Title: Chaetomium thermophilum CTHT_0065550 Ubiquitin thiolesterase-like protein [G0SG97]

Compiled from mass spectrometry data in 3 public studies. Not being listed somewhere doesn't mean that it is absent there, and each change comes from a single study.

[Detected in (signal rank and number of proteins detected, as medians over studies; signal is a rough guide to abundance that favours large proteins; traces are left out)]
* cultured cells — rank 1800 of 5000 (1 study)
* mycelium — rank 2500 of 3700 (1 study)

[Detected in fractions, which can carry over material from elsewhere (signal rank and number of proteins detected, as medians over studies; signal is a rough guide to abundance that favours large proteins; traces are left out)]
* cultured cells, high-molecular-weight SEC fractions — rank 780 of 3000 (1 study)